Homo sapiens HNRNPAB – Heterogeneous nuclear ribonucleoprotein A/B [Q99729] (entries 1 to 298 of 1192)

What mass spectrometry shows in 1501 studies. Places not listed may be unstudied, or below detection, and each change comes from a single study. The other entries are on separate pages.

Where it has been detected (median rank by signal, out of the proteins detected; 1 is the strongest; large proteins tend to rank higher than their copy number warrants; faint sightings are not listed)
- OV231 cells [rank 59 of 7200 (1 study)]
- spleen [rank 43 of 3200 (1 study)]
- Merkel cell carcinoma xenograft tumor (Homo sapiens with Mus musculus) [rank 97 of 11000 (1 study)]
- CuFi-5 cells [rank 57 of 3700 (1 study)]
- HEK293 Flp-In cells [rank 99 of 8400 (1 study)]
- IMR-32 cells [rank 64 of 3200 (1 study)]
- NLF cells [rank 69 of 3600 (1 study)]
- HMC3 cells [rank 100 of 8100 (2 studies, 75 to 140)]
- hESC-derived organoids [rank 99 of 7200 (1 study)]
- HMy2.C1R cells [rank 100 of 7700 (1 study)]
- diffuse intrinsic pontine glioma cells [rank 61 of 2600 (1 study)]
- VL-17A cells [rank 99 of 6100 (1 study)]
- colon cancer cells [rank 100 of 6100 (1 study)]
- endometrium [rank 81 of 4000 (1 study)]
- BeWo b30 cells [rank 84 of 4000 (1 study)]
- MNT-1 cells [rank 100 of 5800 (2 studies, 99 to 100)]
- HCT-15 cells [rank 100 of 5900 (2 studies, 63 to 140)]
- pericytes (Homo sapiens with Severe acute respiratory syndrome coronavirus 2) [rank 120 of 6500 (1 study)]
- stem cell-derived islets [rank 100 of 4700 (1 study)]
- pericytes (Homo sapiens with Human immunodeficiency virus 1 with Severe acute respiratory syndrome coronavirus 2) [rank 120 of 6500 (1 study)]
- A375R cells [rank 120 of 5600 (1 study)]
- astrocytes (Homo sapiens with Human immunodeficiency virus 1 with Severe acute respiratory syndrome coronavirus 2) [rank 120 of 5600 (1 study)]
- 293T cells (Homo sapiens with Severe acute respiratory syndrome coronavirus 2) [rank 140 of 7600 (1 study)]
- SEM cells [rank 150 of 8100 (1 study)]
- ACH-3P cells [rank 86 of 2600 (1 study)]
- imBMEP-A cells [rank 100 of 3500 (1 study)]
- Flp-In 293 cells [rank 150 of 7700 (1 study)]
- NCI-H660 cells [rank 180 of 9500 (1 study)]
- Calu-3 cells [rank 160 of 7400 (2 studies, 110 to 210)]
- hematopoietic stem cells [rank 110 of 3500 (1 study)]
- LS174T cells [rank 130 of 4700 (2 studies, 34 to 230)]
- Huh7 cells (Homo sapiens with Severe acute respiratory syndrome coronavirus 2) [rank 150 of 5900 (2 studies, 130 to 170)]
- iPSC-derived endothelial cells [rank 160 of 6700 (1 study)]
- 1411H cells [rank 89 of 2100 (1 study)]
- NBL-S cells [rank 120 of 3900 (1 study)]
- T-ALL cells [rank 140 of 4800 (2 studies, 130 to 140)]
- OV81.2 cells [rank 170 of 7200 (1 study)]
- placental villi [rank 120 of 3200 (1 study)]
- AMO-1 cells [rank 130 of 3900 (2 studies, 99 to 160)]
- N/TERT-1 keratinocytes [rank 170 of 6900 (1 study)]
- Huh7 cells (Homo sapiens with Dengue virus) [rank 91 of 1800 (1 study)]
- OMM2.5 cells [rank 120 of 3400 (1 study)]
- H1975 cells [rank 120 of 3000 (1 study)]
- HSC-6 cells [rank 120 of 3200 (1 study)]
- astrocytes (Homo sapiens with Severe acute respiratory syndrome coronavirus 2) [rank 160 of 5600 (1 study)]
- OVCAR-3 cells [rank 190 of 7300 (3 studies, 120 to 490)]
- H441 cells [rank 200 of 7600 (3 studies, 130 to 580)]
- HFFF-TERT fibroblasts (Homo sapiens with human cytomegalovirus) [rank 180 of 5800 (1 study)]
- glioma stem cells [rank 200 of 7000 (3 studies, 180 to 220)]
- glioblastoma stem cells [rank 130 of 2900 (2 studies, 120 to 130)]
- OCI-AML3 cells [rank 160 of 4300 (3 studies, 130 to 350)]
- RC-K8 cells [rank 210 of 7800 (1 study)]
- mammary epithelial and breast cancer cell lines [rank 160 of 4300 (1 study)]
- PSN1 cells [rank 230 of 8900 (1 study)]
- neural stem cells [rank 230 of 8400 (2 studies, 95 to 360)]
- SW1463 cells [rank 230 of 8600 (1 study)]
- MDA-MB-415 cells [rank 160 of 4000 (1 study)]
- 293T cells [rank 190 of 5400 (2 studies, 180 to 200)]
- SK-MEL-2 cells [rank 230 of 8000 (1 study)]
- placental villi (Homo sapiens with Zika virus) [rank 150 of 3200 (1 study)]
- LM2 cells [rank 220 of 7400 (1 study)]
- AML cells [rank 200 of 5800 (4 studies, 140 to 480)]
- TIG-3 cells [rank 210 of 6700 (1 study)]
- Panc 10.05 cells [rank 190 of 5500 (1 study)]
- H9 embryonic stem cells [rank 180 of 4600 (1 study)]
- SK-N-BE(2) cells [rank 220 of 6600 (2 studies, 190 to 260)]
- QBI-293 cells [rank 230 of 7000 (1 study)]
- peripheral blood leukemia cells [rank 210 of 5600 (3 studies, 190 to 240)]
- OVCAR-8 cells [rank 220 of 6000 (3 studies, 170 to 410)]
- metastatic pancreatic ductal adenocarcinoma tumor [rank 230 of 7000 (1 study)]
- cultured cancer cells [rank 260 of 8300 (1 study)]
- GP2d cells [rank 220 of 6200 (1 study)]
- MEG-01 cells [rank 240 of 7300 (2 studies, 220 to 260)]
- BE(2)-C cells [rank 210 of 5400 (2 studies, 200 to 220)]
- cerebral organoids [rank 210 of 5400 (9 studies, middle half 120 to 280)]
- MDA-MB-435 cells [rank 130 of 2000 (1 study)]
- SK-N-BE(2)-C cells [rank 200 of 4700 (1 study)]
- KM12 cells [rank 210 of 5500 (2 studies, 80 to 350)]
- mature monocyte-derived dendritic cells [rank 180 of 3800 (1 study)]
- cholangiocytes [rank 250 of 7500 (1 study)]
- LPS141 cells [rank 260 of 8200 (1 study)]
- iPSC-derived cardiomyocyte differentiation culture [rank 190 of 4400 (1 study)]
- UT-7 cells [rank 220 of 5900 (1 study)]
- HGEK-16 gingival keratinocytes (Homo sapiens with Aggregatibacter aphrophilus) [rank 170 of 3300 (1 study)]
- NCI-H929 cells [rank 280 of 8500 (1 study)]
- HK-2 cells (Homo sapiens with Severe acute respiratory syndrome coronavirus 2) [rank 200 of 4300 (1 study)]
- AC16 cells [rank 240 of 6500 (2 studies, 160 to 320)]
- SF188 cells [rank 160 of 2800 (1 study)]
- double-positive cells [rank 230 of 5800 (1 study)]
- monocyte-derived mature dendritic cells [rank 190 of 3900 (1 study)]
- Huh7 cells (Homo sapiens with Poliovirus) [rank 130 of 1800 (1 study)]
- peripheral blood AML blasts [rank 230 of 5500 (1 study)]
- trophectoderm-like cells [rank 290 of 8600 (1 study)]
- CD34+ bone marrow cells [rank 200 of 4100 (1 study)]
- mature monocyte-derived dendritic cells (Homo sapiens with human herpesvirus 1) [rank 190 of 3800 (1 study)]
- embryoid bodies [rank 260 of 7200 (1 study)]
- Huh7 cells (Homo sapiens with Zika virus) [rank 130 of 1800 (1 study)]
- SQ20B cells [rank 180 of 3200 (1 study)]
- LS180 cells [rank 330 of 11000 (1 study)]
- PEO1 cells [rank 250 of 6300 (1 study)]
- SCC-25 cells [rank 180 of 3300 (1 study)]
- MOLT-4 cells [rank 240 of 5600 (2 studies, 200 to 280)]
- gingival epithelial cells [rank 110 of 1100 (1 study)]
- EGI-1 cells [rank 250 of 5800 (1 study)]
- pericytes [rank 260 of 6500 (1 study)]
- medulloblastoma tumor [rank 300 of 8300 (1 study)]
- BEAS-2B cells [rank 160 of 2500 (3 studies, 140 to 200)]
- BT-20 cells [rank 260 of 6000 (2 studies, 180 to 330)]
- embryonic stem cells [rank 280 of 7100 (6 studies, 130 to 3000)]
- neurons [rank 250 of 5800 (1 study)]
- peripheral blood leukocytes [rank 210 of 4100 (1 study)]
- SKM-1 cells [rank 260 of 6000 (1 study)]
- HGEK-16 gingival keratinocytes [rank 190 of 3100 (1 study)]
- HUVEC-CS cells [rank 260 of 5900 (1 study)]
- HK-2 cells [rank 230 of 4600 (2 studies, 100 to 360)]
- MD55A3 cells [rank 300 of 7700 (1 study)]
- articular chondrocytes [rank 290 of 7200 (1 study)]
- LP-1 cells [rank 310 of 8100 (1 study)]
- SIG-M5 cells [rank 260 of 5800 (1 study)]
- HGEK-16 gingival keratinocytes (Homo sapiens with Aggregatibacter actinomycetemcomitans) [rank 200 of 3300 (1 study)]
- PLB-985 cells [rank 270 of 5900 (1 study)]
- H1792 cells [rank 190 of 2900 (1 study)]
- Expi293F cells [rank 200 of 3400 (1 study)]
- SK-N-BE(2) cells (Homo sapiens with Human alphaherpesvirus 3) [rank 260 of 5600 (1 study)]
- SK-BR-3 cells [rank 260 of 5600 (3 studies, 140 to 440)]
- frontal lobe [rank 190 of 3000 (1 study)]
- Ewing sarcoma cells [rank 300 of 7300 (1 study)]
- NT2 cells [rank 280 of 6100 (2 studies, 170 to 380)]
- HEK293 cells [rank 260 of 5400 (53 studies, middle half 170 to 380)]
- Calu-3 cells (Homo sapiens with Severe acute respiratory syndrome coronavirus 2) [rank 310 of 7400 (4 studies, 130 to 950)]
- neural progenitor cells [rank 230 of 4000 (6 studies, 96 to 460)]
- JSQ-3 cells [rank 200 of 3300 (1 study)]
- patient-derived glioblastoma cells [rank 230 of 4100 (1 study)]
- HGEK-16 gingival keratinocytes (Homo sapiens with Aggregatibacter aphrophilus with Aggregatibacter actinomycetemcomitans) [rank 210 of 3300 (1 study)]
- leukemic stem/progenitor cells [rank 320 of 7800 (1 study)]
- medulloblastoma [rank 320 of 7700 (2 studies, 290 to 350)]
- B-ALL cells [rank 160 of 1800 (1 study)]
- WaGa cells (Homo sapiens with Merkel cell polyomavirus) [rank 240 of 4200 (1 study)]
- DLD-1 cells [rank 230 of 3800 (9 studies, middle half 180 to 360)]
- SH-SY5Y cells [rank 310 of 7100 (16 studies, middle half 240 to 390)]
- cultured adipocytes [rank 290 of 6000 (1 study)]
- KCNR cells [rank 350 of 8700 (1 study)]
- OCI-AML2 cells [rank 270 of 5200 (2 studies, 220 to 330)]
- KG-1a cells [rank 290 of 6000 (1 study)]
- induced pluripotent stem cells [rank 310 of 7000 (20 studies, middle half 260 to 460)]
- K562 cells [rank 290 of 5900 (23 studies, middle half 180 to 690)]
- stem cell-derived cerebral organoids [rank 280 of 5600 (1 study)]
- MCF7 cells [rank 250 of 4200 (36 studies, middle half 160 to 340)]
- HEK293T cells [rank 270 of 5100 (48 studies, middle half 170 to 390)]
- adipose-derived stem cells [rank 210 of 3100 (1 study)]
- HEL92.1.7 cells [rank 290 of 5800 (1 study)]
- ovary [rank 230 of 3600 (2 studies, 180 to 280)]
- RPMI-8226 cells [rank 270 of 4900 (3 studies, 200 to 440)]
- H1688 cells [rank 180 of 2200 (1 study)]
- MKL-1 cells (Homo sapiens with Merkel cell polyomavirus) [rank 240 of 3900 (1 study)]
- SUP-T1 cells [rank 200 of 2700 (2 studies, 180 to 220)]
- monocyte-derived mature dendritic cells (Homo sapiens with Human alphaherpesvirus 2) [rank 240 of 3900 (1 study)]
- SW480 cells [rank 310 of 6500 (9 studies, middle half 300 to 370)]
- mature monocyte-derived dendritic cells (Homo sapiens with human herpesvirus 2) [rank 240 of 3800 (1 study)]
- T-REx-293 cells [rank 330 of 7100 (2 studies, 150 to 510)]
- HSMM-C3 cells [rank 250 of 4100 (1 study)]
- MIA PaCa-2 cells [rank 280 of 5100 (13 studies, middle half 260 to 360)]
- BT-474 cells [rank 300 of 5800 (4 studies, 150 to 560)]
- H460 cells [rank 270 of 4800 (2 studies, 78 to 470)]
- OPM-2 cells [rank 360 of 8100 (1 study)]
- iPSC-derived dopaminergic neurons [rank 370 of 8800 (1 study)]
- AC16 cells (Homo sapiens with Severe acute respiratory syndrome coronavirus 2) [rank 260 of 4400 (1 study)]
- CD34+ hematopoietic stem/progenitor cells [rank 340 of 7000 (1 study)]
- RS4;11 cells [rank 310 of 5800 (1 study)]
- BT12 cells [rank 200 of 2400 (1 study)]
- SeAx cells [rank 240 of 3500 (1 study)]
- proximal tubular epithelial cells [rank 320 of 6400 (1 study)]
- A549 cells (Homo sapiens with Influenza A virus) [rank 340 of 7100 (4 studies, 260 to 430)]
- mobilized peripheral blood CD34+ cells [rank 380 of 8300 (1 study)]
- SD-1 cells [rank 320 of 5700 (1 study)]
- MM.1S cells [rank 310 of 5600 (8 studies, middle half 160 to 400)]
- breast cell lines [rank 200 of 2300 (1 study)]
- PC-3 and PC-3M cells [rank 220 of 2600 (1 study)]
- A431 cells [rank 330 of 6200 (4 studies, 170 to 510)]
- lung microvascular endothelial cells [rank 280 of 4600 (1 study)]
- MAST109 cells [rank 390 of 8700 (1 study)]
- BLM cells [rank 370 of 7700 (1 study)]
- Huh7 cells [rank 340 of 6500 (14 studies, middle half 210 to 500)]
- SK-MEL-28 cells [rank 360 of 7000 (2 studies, 310 to 400)]
- ChiPS4 cells [rank 260 of 3900 (1 study)]
- low-grade serous ovarian carcinoma cell lines [rank 320 of 5500 (1 study)]
- Ramos cells [rank 290 of 4500 (5 studies, 170 to 760)]
- outer foreskin [rank 100 of 600 (1 study)]
- choroid plexus organoids [rank 340 of 6300 (1 study)]
- PNT1A cells [rank 310 of 5300 (1 study)]
- pancreatic cancer cell lines [rank 260 of 3500 (1 study)]
- SK-MEL-239 cells [rank 300 of 4700 (1 study)]
- MFM223 and MDA-MB-231 cells [rank 360 of 6900 (1 study)]
- MelJuSo cells [rank 310 of 5000 (2 studies, 170 to 450)]
- drain fluid [rank 170 of 1500 (1 study)]
- bone marrow [rank 270 of 3800 (2 studies, 170 to 370)]
- transplanted colon organoids [rank 300 of 4700 (1 study)]
- A549 cells (Homo sapiens with Simian adenovirus Y25 with Severe acute respiratory syndrome coronavirus 2) [rank 350 of 6400 (1 study)]
- colon organoids [rank 250 of 3300 (3 studies, 250 to 1200)]
- monocyte-derived mature dendritic cells (Homo sapiens with Human alphaherpesvirus 1) [rank 280 of 3900 (1 study)]
- inner foreskin [rank 110 of 580 (1 study)]
- kidney organoids [rank 280 of 3800 (2 studies, 130 to 430)]
- PL-21 cells [rank 340 of 5700 (1 study)]
- NCH82 cells [rank 230 of 2600 (1 study)]
- BT-549 cells [rank 350 of 5900 (4 studies, 170 to 1100)]
- Huh7 xenograft tumor (Homo sapiens with Mus musculus) [rank 300 of 4400 (1 study)]
- PeTa cells [rank 280 of 3700 (1 study)]
- pluripotent stem cells [rank 340 of 5600 (1 study)]
- OMM2.3 cells [rank 260 of 3300 (1 study)]
- A549-ACE2 cells (Homo sapiens with Severe acute respiratory syndrome coronavirus 2) [rank 350 of 5700 (3 studies, 330 to 1100)]
- pancreatic cancer cells [rank 370 of 6300 (3 studies, 340 to 770)]
- iPSC-derived cardiac cells [rank 380 of 6800 (1 study)]
- ML-2 cells [rank 360 of 5800 (1 study)]
- Jurkat cells [rank 330 of 5000 (20 studies, middle half 230 to 490)]
- HBEC3-KT cells [rank 320 of 4600 (1 study)]
- OCI-AML5 cells [rank 360 of 5900 (1 study)]
- LNCaP-abl cells [rank 200 of 1900 (1 study)]
- MV4-11 cells [rank 380 of 6300 (6 studies, 200 to 550)]
- SK-MEL-147 cells [rank 420 of 8000 (1 study)]
- tonsil [rank 290 of 3600 (2 studies, 220 to 350)]
- A549-ACE2 cells (Homo sapiens with Severe acute respiratory syndrome-related coronavirus) [rank 360 of 5700 (1 study)]
- SW48 cells [rank 280 of 3400 (1 study)]
- KARPAS-45 cells [rank 280 of 3400 (1 study)]
- CD4+ T cells [rank 350 of 5200 (4 studies, 240 to 650)]
- chorionic villus [rank 120 of 680 (1 study)]
- Ishikawa cells [rank 350 of 5400 (2 studies, 280 to 430)]
- THP-1 cells [rank 330 of 4600 (18 studies, middle half 270 to 530)]
- HD-MB03 cells [rank 320 of 4300 (2 studies, 270 to 370)]
- SU.86.86 cells [rank 430 of 7900 (1 study)]
- A375 cells [rank 370 of 5600 (16 studies, middle half 250 to 450)]
- Mast97 cells [rank 460 of 8700 (1 study)]
- triple-negative breast cancer cells [rank 240 of 2300 (1 study)]
- K029A cells [rank 400 of 6600 (1 study)]
- C-28/I2 cells [rank 300 of 3800 (1 study)]
- T24 cells [rank 330 of 4400 (4 studies, 160 to 620)]
- 22Rv1 cells [rank 350 of 5100 (9 studies, middle half 120 to 370)]
- EOL-1 cells [rank 380 of 5900 (1 study)]
- NCI-H2030 cells [rank 400 of 6500 (2 studies, 380 to 420)]
- HPAF-II cells [rank 260 of 2700 (3 studies, 210 to 620)]
- skeletal muscle organoids [rank 150 of 920 (1 study)]
- iPSC-derived neural cells [rank 460 of 8300 (1 study)]
- HAP1 cells [rank 420 of 7000 (12 studies, middle half 360 to 590)]
- prostate cancer cells [rank 340 of 4500 (4 studies, 150 to 700)]
- HT-1080 cells [rank 360 of 5000 (5 studies, 300 to 910)]
- MOLM-13 cells [rank 390 of 5800 (3 studies, 180 to 420)]
- MDA-MB-436 cells [rank 210 of 1600 (1 study)]
- DAOY cells [rank 390 of 5900 (2 studies, 320 to 470)]
- U1 cells (Homo sapiens with Human immunodeficiency virus 1) [rank 410 of 6400 (1 study)]
- HCC1937 cells [rank 330 of 4100 (1 study)]
- lentoid bodies [rank 480 of 8700 (1 study)]
- Caco-2 cells (Homo sapiens with Severe acute respiratory syndrome coronavirus 2) [rank 370 of 5100 (4 studies, 190 to 970)]
- JHOC-5 cells [rank 430 of 6900 (2 studies, 160 to 700)]
- A549-ACE2 cells [rank 390 of 5700 (3 studies, 390 to 1000)]
- intracellular in epithelial cells (Pseudomonas aeruginosa with Homo sapiens) [rank 340 of 4200 (1 study)]
- Hs 578T cells [rank 390 of 5600 (2 studies, 140 to 640)]
- A549 cells (Homo sapiens with Severe acute respiratory syndrome coronavirus 2) [rank 330 of 4100 (4 studies, 200 to 2000)]
- SK-N-SH cells (Homo sapiens with Severe acute respiratory syndrome coronavirus 2) [rank 360 of 4600 (1 study)]
- renal proximal tubular epithelial cells [rank 460 of 7500 (1 study)]
- HT-29 cells [rank 440 of 7100 (6 studies, 220 to 840)]
- HEK293T cells (Homo sapiens with Human immunodeficiency virus 2) [rank 150 of 820 (1 study)]
- patient-derived tumoroids [rank 430 of 6600 (1 study)]
- MCF10A cells [rank 310 of 3400 (11 studies, middle half 220 to 410)]
- 786-O cells [rank 230 of 1900 (2 studies, 180 to 280)]
- HLE-B3 cells [rank 360 of 4600 (1 study)]
- MDA-MB-468 cells [rank 400 of 5600 (5 studies, 200 to 680)]
- Kasumi-1 cells [rank 360 of 4500 (3 studies, 330 to 2300)]
- colorectal adenoma [rank 380 of 5200 (2 studies, 170 to 600)]
- brain endothelial cells [rank 490 of 8500 (1 study)]
- OE33 cells [rank 360 of 4600 (2 studies, 340 to 380)]
- LS1034 cells [rank 480 of 7900 (1 study)]
- colorectal cancer organoids [rank 360 of 4600 (4 studies, 130 to 600)]
- JeKo-1 cells [rank 400 of 5500 (1 study)]
- MM6 cells [rank 420 of 5900 (1 study)]
- Caki-2 cells [rank 250 of 2100 (2 studies, 230 to 260)]
- KG-1 cells [rank 430 of 6000 (1 study)]
- cortical neurons [rank 260 of 2200 (1 study)]
- KYSE-270 cells [rank 500 of 8300 (1 study)]
- coronary artery endothelial cells [rank 350 of 3900 (4 studies, 76 to 960)]
- renal proximal tubular epithelial cells (Homo sapiens with BK polyomavirus) [rank 480 of 7500 (1 study)]
- H4 cells [rank 400 of 5100 (1 study)]
- SW620 cells [rank 400 of 5000 (6 studies, 340 to 520)]
- NB4 cells [rank 390 of 4900 (2 studies, 290 to 490)]
- epidermis of skin equivalent [rank 340 of 3700 (1 study)]
- SaOS-2 cells [rank 420 of 5400 (2 studies, 19 to 820)]
- ME-1 cells [rank 430 of 5800 (1 study)]
- A549 cells (Homo sapiens with Influenza B virus) [rank 420 of 5300 (1 study)]
- Caco-2 cells [rank 390 of 4500 (7 studies, 140 to 1100)]
- NCI-H23 cells [rank 430 of 5400 (2 studies, 420 to 430)]
- anus [rank 290 of 2600 (1 study)]
- lymphoma cell lines [rank 550 of 9100 (1 study)]
- iPSC-derived myoblasts [rank 440 of 5700 (1 study)]
- rectal cancer [rank 370 of 4000 (1 study)]
- A2780 cells [rank 460 of 6100 (4 studies, 110 to 500)]
- SUIT-2 cells [rank 280 of 2300 (2 studies, 270 to 290)]
- tumor-associated macrophages [rank 400 of 4700 (2 studies, 260 to 540)]
- RCC4 cells [rank 470 of 6300 (1 study)]
- OE19 cells [rank 340 of 3200 (1 study)]
- HPDE cells [rank 300 of 2500 (1 study)]